EHD1 – EH domain containing 1, Felis catus

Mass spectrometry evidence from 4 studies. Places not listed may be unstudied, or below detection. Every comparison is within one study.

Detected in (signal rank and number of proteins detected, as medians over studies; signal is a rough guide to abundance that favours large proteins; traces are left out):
• heart	no. 370 of 530 (1 study)
• connective tissue	no. 900 of 1800 (1 study)
• blood serum	no. 920 of 1600 (1 study)
• skeletal muscle	no. 1100 of 2100 (1 study)
• oocytes	no. 2100 of 3200 (1 study)